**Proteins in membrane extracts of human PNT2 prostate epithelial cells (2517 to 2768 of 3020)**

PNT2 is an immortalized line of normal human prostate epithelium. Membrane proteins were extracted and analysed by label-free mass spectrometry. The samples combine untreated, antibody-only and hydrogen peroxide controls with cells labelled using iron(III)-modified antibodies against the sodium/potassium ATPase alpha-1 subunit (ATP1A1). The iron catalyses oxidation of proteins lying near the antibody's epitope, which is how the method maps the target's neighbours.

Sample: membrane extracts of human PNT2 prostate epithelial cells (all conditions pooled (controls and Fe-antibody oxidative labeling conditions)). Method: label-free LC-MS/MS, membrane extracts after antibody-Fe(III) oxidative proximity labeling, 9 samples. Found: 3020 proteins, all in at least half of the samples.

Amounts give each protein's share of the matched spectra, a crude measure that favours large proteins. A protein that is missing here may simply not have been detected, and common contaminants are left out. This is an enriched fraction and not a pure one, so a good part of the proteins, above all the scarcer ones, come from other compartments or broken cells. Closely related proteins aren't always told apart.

* APLP2 – Amyloid beta precursor like protein 2 [Q06481]: 37 ppm, annotated in: cell membrane and nucleus
* BET1L – BET1-like protein [Q9NYM9]: 37 ppm, annotated in: Golgi
* CDKN2AIP – CDKN2A-interacting protein [Q9NXV6]: 37 ppm, annotated in: nucleus and nucleoplasm
* RRP7A – Ribosomal RNA-processing protein 7 homolog A [Q9Y3A4]: 37 ppm, annotated in: nucleus and nucleolus
* C6orf47 – Uncharacterized protein C6orf47 [O95873]: 37 ppm
* TPCN1 – Two pore channel protein 1 [Q9ULQ1]: 37 ppm, annotated in: lysosome and endosome membrane
* IPO8 – Importin-8 [O15397]: 37 ppm, annotated in: cytoplasm and nucleus
* CAB39 – Calcium-binding protein 39 [Q9Y376]: 37 ppm, annotated in: cytoplasm
* AP1G2 – AP-1 complex subunit gamma-like 2 [O75843]: 37 ppm, annotated in: Golgi and cytoplasmic vesicle membrane
* TMEM167A – Protein kish-A [Q8TBQ9]: 37 ppm, annotated in: Golgi
* COMMD5 – COMM domain-containing protein 5 [Q9GZQ3]: 37 ppm, annotated in: cytoplasm and nucleus
* TMEM14B – Transmembrane protein 14B [Q9NUH8]: 37 ppm, annotated in: membrane
* G6PD – Glucose-6-phosphate 1-dehydrogenase [P11413]: 37 ppm, annotated in: cytoplasm and cytosol
* ATP6V1C1 – V-type proton ATPase subunit C 1 [P21283]: 36 ppm, annotated in: cytoplasmic vesicle and secretory vesicle
* SLC27A1 – Long-chain fatty acid transport protein 1 [Q6PCB7]: 36 ppm, annotated in: cell membrane and endomembrane system
* CCDC86 – Coiled-coil domain-containing protein 86 [Q9H6F5]: 36 ppm, annotated in: nucleus and chromosome
* PC – Pyruvate carboxylase, mitochondrial [P11498]: 36 ppm, annotated in: mitochondrion
* DNMBP – Dynamin-binding protein [Q6XZF7]: 36 ppm, annotated in: cytoplasm and Golgi
* TOMM34 – Mitochondrial import receptor subunit TOM34 [Q15785]: 36 ppm, annotated in: cytoplasm and mitochondrion
* EXOSC9 – Exosome complex component RRP45 [Q06265]: 36 ppm, annotated in: cytoplasm and nucleus
* PLAA – Phospholipase A-2-activating protein [Q9Y263]: 36 ppm, annotated in: nucleus and cytoplasm
* C11orf98 – Uncharacterized protein C11orf98 [E9PRG8]: 36 ppm
* ANKRD17 – Ankyrin repeat domain-containing protein 17 [O75179]: 36 ppm, annotated in: cytoplasm and nucleus
* PMPCB – Mitochondrial-processing peptidase subunit beta [O75439]: 36 ppm, annotated in: mitochondrion
* ALDH1B1 – Aldehyde dehydrogenase X, mitochondrial [P30837]: 36 ppm, annotated in: mitochondrion
* ATP5F1E/ATP5F1EP2 – ATP synthase F(1) complex subunit epsilon, mitochondrial [P56381]: 36 ppm, annotated in: mitochondrion
* UBTD1 – Ubiquitin domain-containing protein 1 [Q9HAC8]: 36 ppm
* MGAT4B – Alpha-1,3-mannosyl-glycoprotein 4-beta-N-acetylglucosaminyltransferase B [Q9UQ53]: 36 ppm, annotated in: Golgi
* NEDD8 – Ubiquitin-like protein NEDD8 [Q15843]: 36 ppm, annotated in: nucleus
* IKBIP – Inhibitor of nuclear factor kappa-B kinase-interacting protein [Q70UQ0]: 36 ppm, annotated in: endoplasmic reticulum
* SLK – STE20-like serine/threonine-protein kinase [Q9H2G2]: 36 ppm, annotated in: cytoplasm
* UBE2N – Ubiquitin-conjugating enzyme E2 N [P61088]: 36 ppm, annotated in: nucleus and cytoplasm
* MLH1 – DNA mismatch repair protein Mlh1 [P40692]: 36 ppm, annotated in: nucleus and chromosome
* EIF3I – Eukaryotic translation initiation factor 3 subunit I [Q13347]: 36 ppm, annotated in: cytoplasm
* CHPF2 – Chondroitin sulfate glucuronyltransferase [Q9P2E5]: 36 ppm, annotated in: Golgi
* TMEM147 – BOS complex subunit TMEM147 [Q9BVK8]: 36 ppm, annotated in: endoplasmic reticulum and nucleus
* HEATR5A – HEAT repeat-containing protein 5A [Q86XA9]: 36 ppm
* MFGE8 – Lactadherin [Q08431]: 36 ppm, annotated in: membrane and secreted
* PIGH – Phosphatidylinositol N-acetylglucosaminyltransferase subunit H [Q14442]: 36 ppm, annotated in: cytoplasm
* NACC1 – Nucleus accumbens-associated protein 1 [Q96RE7]: 36 ppm, annotated in: nucleus and cytoplasm
* GTF2H4 – General transcription factor IIH subunit 4 [Q92759]: 36 ppm, annotated in: nucleus
* EML4 – Echinoderm microtubule-associated protein-like 4 [Q9HC35]: 36 ppm, annotated in: cytoplasm and cytoskeleton
* PARP16 – Protein mono-ADP-ribosyltransferase PARP16 [Q8N5Y8]: 36 ppm, annotated in: endoplasmic reticulum
* CCNK – Cyclin-K [O75909]: 36 ppm, annotated in: nucleus
* UBQLN1 – Ubiquilin-1 [Q9UMX0]: 36 ppm, annotated in: cytoplasm and nucleus
* PDE8A – High affinity cAMP-specific and IBMX-insensitive 3',5'-cyclic phosphodiesterase 8A [O60658]: 36 ppm
* TVP23B – Golgi apparatus membrane protein TVP23 homolog B [Q9NYZ1]: 35 ppm, annotated in: membrane
* NCBP2AS2 – Protein NCBP2AS2 [Q69YL0]: 35 ppm
* PMM2 – Phosphomannomutase 2 [O15305]: 35 ppm, annotated in: cytoplasm
* DICER1 – Endoribonuclease Dicer [Q9UPY3]: 35 ppm, annotated in: cytoplasm and perinuclear region
* FAM91A1 – Protein FAM91A1 [Q658Y4]: 35 ppm, annotated in: Golgi and cytoplasmic vesicle
* TMEM230 – Transmembrane protein 230 [Q96A57]: 34 ppm, annotated in: membrane and Golgi
* FKBP10 – Peptidyl-prolyl cis-trans isomerase FKBP10 [Q96AY3]: 34 ppm, annotated in: endoplasmic reticulum
* CENPV – Centromere protein V [Q7Z7K6]: 34 ppm, annotated in: chromosome and centromere
* GSDMD – Gasdermin-D [P57764]: 34 ppm, annotated in: cytoplasm and cytosol
* ACOT8 – Acyl-coenzyme A thioesterase 8 [O14734]: 34 ppm, annotated in: peroxisome
* GNPNAT1 – Glucosamine 6-phosphate N-acetyltransferase [Q96EK6]: 33 ppm, annotated in: Golgi and endosome membrane
* MTA1 – Metastasis-associated protein MTA1 [Q13330]: 33 ppm, annotated in: nucleus and cytoplasm
* DDX42 – ATP-dependent RNA helicase DDX42 [Q86XP3]: 33 ppm, annotated in: cytoplasm and nucleus
* EBAG9 – Receptor-binding cancer antigen expressed on SiSo cells [O00559]: 33 ppm, annotated in: Golgi
* CYRIA – CYFIP-related Rac1 interactor A [Q9H0Q0]: 33 ppm, annotated in: membrane
* MEN1 – Menin [O00255]: 33 ppm, annotated in: nucleus
* SLC8A1 – Sodium/calcium exchanger 1 [P32418]: 33 ppm, annotated in: cell membrane
* HPF1 – Histone PARylation factor 1 [Q9NWY4]: 33 ppm, annotated in: chromosome and nucleus
* BTAF1 – TATA-binding protein-associated factor 172 [O14981]: 33 ppm, annotated in: nucleus
* PLEKHA6 – Pleckstrin homology domain-containing family A member 6 [Q9Y2H5]: 33 ppm
* YTHDF3 – YTH domain-containing family protein 3 [Q7Z739]: 33 ppm, annotated in: cytoplasm and cytosol
* TIMM8A – Mitochondrial import inner membrane translocase subunit Tim8 A [O60220]: 33 ppm, annotated in: mitochondrion
* C2CD2 – C2 domain-containing protein 2 [Q9Y426]: 33 ppm, annotated in: membrane
* EHBP1L1 – EH domain-binding protein 1-like protein 1 [Q8N3D4]: 33 ppm, annotated in: endosome
* DPY30 – Protein dpy-30 homolog [Q9C005]: 33 ppm, annotated in: nucleus and Golgi
* GET4 – Golgi to ER traffic protein 4 homolog [Q7L5D6]: 33 ppm, annotated in: cytoplasm and cytosol
* TIMM13 – Mitochondrial import inner membrane translocase subunit Tim13 [Q9Y5L4]: 33 ppm, annotated in: mitochondrion
* ANXA7 – Annexin A7 [P20073]: 33 ppm
* HADH – Hydroxyacyl-coenzyme A dehydrogenase, mitochondrial [Q16836]: 33 ppm, annotated in: mitochondrion
* APOOL – MICOS complex subunit MIC27 [Q6UXV4]: 33 ppm, annotated in: mitochondrion
* OSTC – Oligosaccharyltransferase complex subunit OSTC [Q9NRP0]: 33 ppm, annotated in: endoplasmic reticulum and membrane
* HSDL1 – Inactive hydroxysteroid dehydrogenase-like protein 1 [Q3SXM5]: 33 ppm, annotated in: mitochondrion
* IGF2BP2 – Insulin-like growth factor 2 mRNA-binding protein 2 [Q9Y6M1]: 33 ppm, annotated in: nucleus and cytoplasm
* OSBPL9 – Oxysterol-binding protein-related protein 9 [Q96SU4]: 33 ppm, annotated in: late endosome membrane and Golgi
* DDR1 – Epithelial discoidin domain-containing receptor 1 [Q08345]: 33 ppm, annotated in: cell membrane and secreted
* SLC30A5 – Proton-coupled zinc antiporter SLC30A5 [Q8TAD4]: 33 ppm, annotated in: Golgi and cytoplasmic vesicle
* OGT – UDP-N-acetylglucosamine--peptide N-acetylglucosaminyltransferase 110 kDa subunit [O15294]: 33 ppm, annotated in: nucleus and cytoplasm
* SHC1 – SHC-transforming protein 1 [P29353]: 33 ppm, annotated in: cytoplasm and cell junction
* GTF3C5 – General transcription factor 3C polypeptide 5 [Q9Y5Q8]: 32 ppm, annotated in: nucleus
* RBM15 – RNA-binding protein 15 [Q96T37]: 32 ppm, annotated in: nucleus and nucleoplasm
* ECSIT – Evolutionarily conserved signaling intermediate in Toll pathway, mitochondrial [Q9BQ95]: 32 ppm, annotated in: cytoplasm and nucleus
* GIT1 – ARF GTPase-activating protein GIT1 [Q9Y2X7]: 32 ppm, annotated in: cytoplasm and synapse
* TUBA4A – Tubulin alpha-4A chain [P68366]: 32 ppm, annotated in: cytoplasm and cytoskeleton
* GRSF1 – G-rich sequence factor 1 [Q12849]: 32 ppm, annotated in: mitochondrion and cytoplasm
* MTG2 – Mitochondrial ribosome-associated GTPase 2 [Q9H4K7]: 32 ppm, annotated in: mitochondrion
* SNX9 – Sorting nexin-9 [Q9Y5X1]: 32 ppm, annotated in: cytoplasmic vesicle membrane and cell membrane
* HRAS – GTPase HRas [P01112]: 32 ppm, annotated in: cell membrane and Golgi
* TSPAN9 – Tetraspanin-9 [O75954]: 32 ppm, annotated in: membrane
* RNF139 – E3 ubiquitin-protein ligase RNF139 [Q8WU17]: 32 ppm, annotated in: endoplasmic reticulum
* SUGP2 – SURP and G-patch domain-containing protein 2 [Q8IX01]: 32 ppm, annotated in: nucleus
* FCF1 – rRNA-processing protein FCF1 homolog [Q9Y324]: 32 ppm, annotated in: nucleus and nucleolus
* MED6 – Mediator of RNA polymerase II transcription subunit 6 [O75586]: 32 ppm, annotated in: nucleus
* HIBCH – 3-hydroxyisobutyryl-CoA hydrolase, mitochondrial [Q6NVY1]: 32 ppm, annotated in: mitochondrion
* COG7 – Conserved oligomeric Golgi complex subunit 7 [P83436]: 32 ppm, annotated in: Golgi
* APH1A – Gamma-secretase subunit APH-1A [Q96BI3]: 32 ppm, annotated in: endoplasmic reticulum and Golgi
* NHEJ1 – Non-homologous end-joining factor 1 [Q9H9Q4]: 32 ppm, annotated in: nucleus and chromosome
* MOV10 – Helicase MOV-10 [Q9HCE1]: 32 ppm, annotated in: cytoplasm and p-body
* SAMHD1 – Deoxynucleoside triphosphate triphosphohydrolase SAMHD1 [Q9Y3Z3]: 32 ppm, annotated in: nucleus and chromosome
* MRPL19 – Large ribosomal subunit protein bL19m [P49406]: 32 ppm, annotated in: mitochondrion
* GTPBP6 – Putative GTP-binding protein 6 [O43824]: 32 ppm
* HSPA6 – Heat shock 70 kDa protein 6 [P17066]: 32 ppm
* GTF3C2 – General transcription factor 3C polypeptide 2 [Q8WUA4]: 32 ppm, annotated in: nucleus
* TAF2 – Transcription initiation factor TFIID subunit 2 [Q6P1X5]: 32 ppm, annotated in: nucleus
* AHDC1 – Transcription factor Gibbin [Q5TGY3]: 32 ppm, annotated in: nucleus and chromosome
* SUCO – SUN domain-containing ossification factor [Q9UBS9]: 32 ppm, annotated in: rough endoplasmic reticulum membrane
* SLC19A1 – Reduced folate transporter [P41440]: 32 ppm, annotated in: cell membrane and apical cell membrane
* UQCC3 – Ubiquinol-cytochrome-c reductase complex assembly factor 3 [Q6UW78]: 32 ppm, annotated in: mitochondrion
* NMD3 – 60S ribosomal export protein NMD3 [Q96D46]: 32 ppm, annotated in: cytoplasm and nucleus
* SLC26A11 – Sodium-independent sulfate anion transporter [Q86WA9]: 32 ppm, annotated in: cell membrane and lysosome
* TOR3A – Torsin-3A [Q9H497]: 32 ppm, annotated in: cytoplasm and endoplasmic reticulum
* RPF1 – Ribosome production factor 1 [Q9H9Y2]: 32 ppm, annotated in: nucleus and nucleolus
* POLE – DNA polymerase epsilon catalytic subunit A [Q07864]: 32 ppm, annotated in: nucleus
* OTUB1 – Ubiquitin thioesterase OTUB1 [Q96FW1]: 32 ppm, annotated in: cytoplasm
* ACTA1 – Actin, alpha skeletal muscle [P68133]: 32 ppm, annotated in: cytoplasm and cytoskeleton
* PIGW – Glucosaminyl-phosphatidylinositol-acyltransferase PIGW [Q7Z7B1]: 32 ppm, annotated in: endoplasmic reticulum
* MRPL43 – Large ribosomal subunit protein mL43 [Q8N983]: 32 ppm, annotated in: mitochondrion
* CDC23 – Cell division cycle protein 23 homolog [Q9UJX2]: 32 ppm
* SEC13 – Protein SEC13 homolog [P55735]: 32 ppm, annotated in: cytoplasmic vesicle and copii-coated vesicle membrane
* TLCD4 – TLC domain-containing protein 4 [Q96MV1]: 32 ppm, annotated in: membrane
* SLC35B1 – Solute carrier family 35 member B1 [P78383]: 32 ppm, annotated in: endoplasmic reticulum
* UBE2M – NEDD8-conjugating enzyme Ubc12 [P61081]: 32 ppm
* PPIF – Peptidyl-prolyl cis-trans isomerase F, mitochondrial [P30405]: 32 ppm, annotated in: mitochondrion
* SAP130 – Histone deacetylase complex subunit SAP130 [Q9H0E3]: 32 ppm, annotated in: nucleus
* NUP58 – Nucleoporin p58/p45 [Q9BVL2]: 32 ppm, annotated in: nucleus and nuclear pore complex
* C1orf210 – Type III endosome membrane protein TEMP [Q8IVY1]: 32 ppm, annotated in: membrane and early endosome
* TFIP11 – Tuftelin-interacting protein 11 [Q9UBB9]: 32 ppm, annotated in: cytoplasm and nucleus
* OCC1 – Overexpressed in colon carcinoma 1 protein [Q8TAD7]: 31 ppm
* MACC1 – Metastasis-associated in colon cancer protein 1 [Q6ZN28]: 31 ppm, annotated in: cytoplasm and nucleus
* AKAP17A – A-kinase anchor protein 17A [Q02040]: 31 ppm, annotated in: nucleus
* MED12 – Mediator of RNA polymerase II transcription subunit 12 [Q93074]: 31 ppm, annotated in: nucleus
* DHX57 – Putative ATP-dependent RNA helicase DHX57 [Q6P158]: 30 ppm
* GTF3C3 – General transcription factor 3C polypeptide 3 [Q9Y5Q9]: 30 ppm, annotated in: nucleus
* SARS1 – Serine--tRNA ligase, cytoplasmic [P49591]: 29 ppm, annotated in: cytoplasm and nucleus
* PKLR – Pyruvate kinase PKLR [P30613]: 29 ppm
* COG3 – Conserved oligomeric Golgi complex subunit 3 [Q96JB2]: 29 ppm, annotated in: Golgi
* LRP8 – Low-density lipoprotein receptor-related protein 8 [Q14114]: 29 ppm, annotated in: cell membrane and secreted
* OSBPL10 – Oxysterol-binding protein-related protein 10 [Q9BXB5]: 29 ppm, annotated in: cytoplasm and cytoskeleton
* LONP2 – Lon protease homolog 2, peroxisomal [Q86WA8]: 29 ppm, annotated in: peroxisome
* MRPL57 – Large ribosomal subunit protein mL63 [Q9BQC6]: 29 ppm, annotated in: mitochondrion
* SLC38A2 – Sodium-coupled neutral amino acid symporter 2 [Q96QD8]: 29 ppm, annotated in: cell membrane
* UNC50 – Protein unc-50 homolog [Q53HI1]: 29 ppm, annotated in: nucleus and Golgi
* GSPT2 – Eukaryotic peptide chain release factor GTP-binding subunit ERF3B [Q8IYD1]: 29 ppm, annotated in: cytoplasm
* TUBB3 – Tubulin beta-3 chain [Q13509]: 29 ppm, annotated in: cytoplasm and cytoskeleton
* ERCC6L – DNA excision repair protein ERCC-6-like [Q2NKX8]: 29 ppm, annotated in: chromosome and centromere
* RSL24D1 – Probable ribosome biogenesis protein RLP24 [Q9UHA3]: 29 ppm, annotated in: nucleus and nucleolus
* MAP2K7 – Dual specificity mitogen-activated protein kinase kinase 7 [O14733]: 29 ppm, annotated in: nucleus and cytoplasm
* C6orf89 – Bombesin receptor-activated protein C6orf89 [Q6UWU4]: 29 ppm, annotated in: Golgi and midbody
* ACAT1 – Acetyl-CoA acetyltransferase, mitochondrial [P24752]: 29 ppm, annotated in: mitochondrion
* TRMT10C – tRNA methyltransferase 10 homolog C [Q7L0Y3]: 29 ppm, annotated in: mitochondrion
* REEP6 – Receptor expression-enhancing protein 6 [Q96HR9]: 29 ppm, annotated in: endoplasmic reticulum and cytoplasmic vesicle
* SMDT1 – Essential MCU regulator, mitochondrial [Q9H4I9]: 29 ppm, annotated in: mitochondrion
* MAGED2 – Melanoma-associated antigen D2 [Q9UNF1]: 28 ppm
* IVD – Isovaleryl-CoA dehydrogenase, mitochondrial [P26440]: 28 ppm, annotated in: mitochondrion
* FZD7 – Frizzled-7 [O75084]: 28 ppm, annotated in: cell membrane and endosome membrane
* AP5B1 – AP-5 complex subunit beta-1 [Q2VPB7]: 28 ppm
* FBXW11 – F-box/WD repeat-containing protein 11 [Q9UKB1]: 28 ppm, annotated in: cytoplasm and nucleus
* AGTRAP – Type-1 angiotensin II receptor-associated protein [Q6RW13]: 28 ppm, annotated in: endoplasmic reticulum and Golgi
* TRIM33 – E3 ubiquitin-protein ligase TRIM33 [Q9UPN9]: 28 ppm, annotated in: nucleus
* TUSC3 – Dolichyl-diphosphooligosaccharide--protein glycosyltransferase subunit TUSC3 [Q13454]: 28 ppm, annotated in: endoplasmic reticulum
* SLC5A3 – Sodium/myo-inositol cotransporter [P53794]: 28 ppm, annotated in: apical cell membrane and basolateral cell membrane
* PLRG1 – Pleiotropic regulator 1 [O43660]: 28 ppm, annotated in: nucleus
* FAM241B – Protein FAM241B [Q96D05]: 28 ppm, annotated in: membrane
* ZFYVE26 – Zinc finger FYVE domain-containing protein 26 [Q68DK2]: 28 ppm, annotated in: cytoplasm and cytoskeleton
* SAC3D1 – SAC3 domain-containing protein 1 [A6NKF1]: 28 ppm, annotated in: cytoplasm and cytoskeleton
* EIF4A2 – Eukaryotic initiation factor 4A-II [Q14240]: 28 ppm
* TMEM126B – Complex I assembly factor TMEM126B, mitochondrial [Q8IUX1]: 28 ppm, annotated in: mitochondrion
* PIP4P1 – Type 1 phosphatidylinositol 4,5-bisphosphate 4-phosphatase [Q86T03]: 28 ppm, annotated in: late endosome membrane and lysosome
* SYNGR1 – Synaptogyrin-1 [O43759]: 28 ppm, annotated in: cytoplasmic vesicle and secretory vesicle
* SNTB2 – Beta-2-syntrophin [Q13425]: 28 ppm, annotated in: membrane and cytoplasmic vesicle
* FDXR – NADPH:adrenodoxin oxidoreductase, mitochondrial [P22570]: 28 ppm, annotated in: mitochondrion
* DNAJC8 – DnaJ homolog subfamily C member 8 [O75937]: 28 ppm, annotated in: nucleus
* MRPS18B – Small ribosomal subunit protein mS40 [Q9Y676]: 28 ppm, annotated in: mitochondrion
* NDUFAF3 – NADH dehydrogenase [ubiquinone] 1 alpha subcomplex assembly factor 3 [Q9BU61]: 28 ppm, annotated in: nucleus and mitochondrion
* ABHD17B – Alpha/beta hydrolase domain-containing protein 17B [Q5VST6]: 28 ppm, annotated in: cell membrane and recycling endosome membrane
* KIF14 – Kinesin-like protein KIF14 [Q15058]: 28 ppm, annotated in: nucleus and cytoplasm
* SLC12A2 – Solute carrier family 12 member 2 [P55011]: 28 ppm, annotated in: basolateral cell membrane
* ARHGEF7 – Rho guanine nucleotide exchange factor 7 [Q14155]: 28 ppm, annotated in: cell junction and focal adhesion
* EP300 – Histone acetyltransferase p300 [Q09472]: 28 ppm, annotated in: cytoplasm and nucleus
* CIRBP – Cold-inducible RNA-binding protein [Q14011]: 28 ppm, annotated in: nucleus and nucleoplasm
* EIF4G3 – Eukaryotic translation initiation factor 4 gamma 3 [O43432]: 28 ppm
* RPS21 – Small ribosomal subunit protein eS21 [P63220]: 28 ppm, annotated in: cytoplasm and cytosol
* LMBRD2 – G-protein coupled receptor-associated protein LMBRD2 [Q68DH5]: 28 ppm, annotated in: cell membrane
* CTDSPL – CTD small phosphatase-like protein [O15194]: 28 ppm, annotated in: nucleus
* CERS5 – Ceramide synthase 5 [Q8N5B7]: 28 ppm, annotated in: endoplasmic reticulum
* IFIT5 – Interferon-induced protein with tetratricopeptide repeats 5 [Q13325]: 28 ppm, annotated in: cell projection and ruffle membrane
* ABCF3 – ATP-binding cassette sub-family F member 3 [Q9NUQ8]: 28 ppm
* PEX26 – Peroxisome assembly protein 26 [Q7Z412]: 28 ppm, annotated in: peroxisome
* UBL5 – Ubiquitin-like protein 5 [Q9BZL1]: 28 ppm, annotated in: cytoplasm and nucleus
* TMEM11 – Transmembrane protein 11, mitochondrial [P17152]: 28 ppm, annotated in: mitochondrion
* PCID2 – PCI domain-containing protein 2 [Q5JVF3]: 28 ppm, annotated in: cytoplasm and nucleus
* ATP9A – Probable phospholipid-transporting ATPase IIA [O75110]: 28 ppm, annotated in: early endosome membrane and recycling endosome membrane
* BDH1 – D-beta-hydroxybutyrate dehydrogenase, mitochondrial [Q02338]: 28 ppm, annotated in: mitochondrion
* DYNLT3 – Dynein light chain Tctex-type 3 [P51808]: 28 ppm, annotated in: nucleus and cytoplasm
* SLC39A14 – Metal cation symporter ZIP14 [Q15043]: 28 ppm, annotated in: cell membrane and apical cell membrane
* PSIP1 – PC4 and SFRS1-interacting protein [O75475]: 28 ppm, annotated in: nucleus
* EIF3G – Eukaryotic translation initiation factor 3 subunit G [O75821]: 28 ppm, annotated in: cytoplasm and nucleus
* TM4SF1 – Transmembrane 4 L6 family member 1 [P30408]: 28 ppm, annotated in: membrane
* SYTL4 – Synaptotagmin-like protein 4 [Q96C24]: 28 ppm, annotated in: membrane and cell membrane
* BAIAP2L1 – BAR/IMD domain-containing adapter protein 2-like 1 [Q9UHR4]: 27 ppm, annotated in: cytoplasm and cytoskeleton
* YTHDC2 – 3'-5' RNA helicase YTHDC2 [Q9H6S0]: 27 ppm, annotated in: cytoplasm and perinuclear region
* CPTP – Ceramide-1-phosphate transfer protein [Q5TA50]: 27 ppm, annotated in: cytoplasm and cytosol
* TSPAN15 – Tetraspanin-15 [O95858]: 27 ppm, annotated in: cell membrane and late endosome membrane
* GYS1 – Glycogen [starch] synthase, muscle [P13807]: 27 ppm
* EXOSC8 – Exosome complex component RRP43 [Q96B26]: 27 ppm, annotated in: cytoplasm and nucleus
* NUF2 – Kinetochore protein Nuf2 [Q9BZD4]: 27 ppm, annotated in: nucleus and chromosome
* INA – Alpha-internexin [Q16352]: 25 ppm
* ZC3H13 – Zinc finger CCCH domain-containing protein 13 [Q5T200]: 25 ppm, annotated in: nucleus and nucleoplasm
* CYSTM1 – Cysteine-rich and transmembrane domain-containing protein 1 [Q9H1C7]: 25 ppm, annotated in: membrane
* FH – Fumarate hydratase, mitochondrial [P07954]: 25 ppm, annotated in: mitochondrion and cytoplasm
* STARD3 – StAR-related lipid transfer protein 3 [Q14849]: 25 ppm, annotated in: late endosome membrane
* ARHGEF16 – Rho guanine nucleotide exchange factor 16 [Q5VV41]: 25 ppm, annotated in: cytoplasm
* DSTN – Destrin [P60981]: 25 ppm
* DDX31 – ATP-dependent DNA helicase DDX31 [Q9H8H2]: 25 ppm, annotated in: nucleus and nucleolus
* POLE2 – DNA polymerase epsilon subunit 2 [P56282]: 25 ppm, annotated in: nucleus
* GLRX3 – Glutaredoxin-3 [O76003]: 25 ppm, annotated in: cytoplasm and cytosol
* CDKN2A – Tumor suppressor ARF [Q8N726]: 25 ppm, annotated in: nucleus and nucleolus
* KCNN4 – Intermediate conductance calcium-activated potassium channel protein 4 [O15554]: 25 ppm, annotated in: cell membrane and cell projection
* PLXNB1 – Plexin-B1 [O43157]: 25 ppm, annotated in: cell membrane and secreted
* VPS29 – Vacuolar protein sorting-associated protein 29 [Q9UBQ0]: 25 ppm, annotated in: cytoplasm and membrane
* MCOLN1 – Mucolipin-1 [Q9GZU1]: 25 ppm, annotated in: late endosome membrane and lysosome
* SNRPC – U1 small nuclear ribonucleoprotein C [P09234]: 25 ppm, annotated in: nucleus
* YTHDF2 – YTH domain-containing family protein 2 [Q9Y5A9]: 25 ppm, annotated in: cytoplasm and cytosol
* CMTM4 – CKLF-like MARVEL transmembrane domain-containing protein 4 [Q8IZR5]: 25 ppm, annotated in: membrane
* TMEM101 – Transmembrane protein 101 [Q96IK0]: 25 ppm, annotated in: membrane
* ARF3/ARF1 – ADP-ribosylation factor 3 [P61204]: 25 ppm, annotated in: Golgi and cytoplasm
* TERF2 – Telomeric repeat-binding factor 2 [Q15554]: 25 ppm, annotated in: nucleus and chromosome
* TSN – Translin [Q15631]: 25 ppm, annotated in: cytoplasm and nucleus
* PAK2 – Serine/threonine-protein kinase PAK 2 [Q13177]: 25 ppm, annotated in: cytoplasm and nucleus
* MRPS23 – Small ribosomal subunit protein mS23 [Q9Y3D9]: 25 ppm, annotated in: mitochondrion
* TUBB4A – Tubulin beta-4A chain [P04350]: 25 ppm, annotated in: cytoplasm and cytoskeleton
* SLC25A20 – Mitochondrial carnitine/acylcarnitine carrier protein [O43772]: 25 ppm, annotated in: mitochondrion
* VAMP2 – Vesicle-associated membrane protein 2 [P63027]: 24 ppm, annotated in: cytoplasmic vesicle and secretory vesicle
* AIFM2 – Ferroptosis suppressor protein 1 [Q9BRQ8]: 24 ppm, annotated in: lipid droplet and cell membrane
* ELOB – Elongin-B [Q15370]: 24 ppm, annotated in: nucleus
* HYCC1 – Hyccin [Q9BYI3]: 24 ppm, annotated in: cytoplasm and cytosol
* TMEM138 – Transmembrane protein 138 [Q9NPI0]: 24 ppm, annotated in: vacuole and cell projection
* MRPS5 – Small ribosomal subunit protein uS5m [P82675]: 24 ppm, annotated in: mitochondrion
* LRRC40 – Leucine-rich repeat-containing protein 40 [Q9H9A6]: 24 ppm
* ZNF708 – Zinc finger protein 708 [P17019]: 24 ppm, annotated in: nucleus
* MBLAC2 – Acyl-coenzyme A thioesterase MBLAC2 [Q68D91]: 24 ppm, annotated in: endoplasmic reticulum and cell membrane
* NDFIP2 – NEDD4 family-interacting protein 2 [Q9NV92]: 24 ppm, annotated in: endosome membrane and Golgi
* MRPL34 – Large ribosomal subunit protein bL34m [Q9BQ48]: 24 ppm, annotated in: mitochondrion
* KIAA1671 – Uncharacterized protein KIAA1671 [Q9BY89]: 24 ppm
* ARAF – Serine/threonine-protein kinase A-Raf [P10398]: 24 ppm
* TPST2 – Protein-tyrosine sulfotransferase 2 [O60704]: 24 ppm, annotated in: Golgi
* PYGB – Glycogen phosphorylase, brain form [P11216]: 24 ppm